# A0A0D9SDJ2 (Gem nuclear organelle associated protein 8), Chlorocebus sabaeus

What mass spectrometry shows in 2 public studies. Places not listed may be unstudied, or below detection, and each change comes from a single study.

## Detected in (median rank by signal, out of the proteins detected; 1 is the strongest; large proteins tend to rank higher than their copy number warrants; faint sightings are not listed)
• Vero E6 cells (Chlorocebus sabaeus with Severe acute respiratory syndrome coronavirus 2): no. 3600 of 6100 (1 study)
• Vero E6 cells: no. 3600 of 6100 (1 study)
• COS-7 cells: no. 5100 of 7900 (1 study)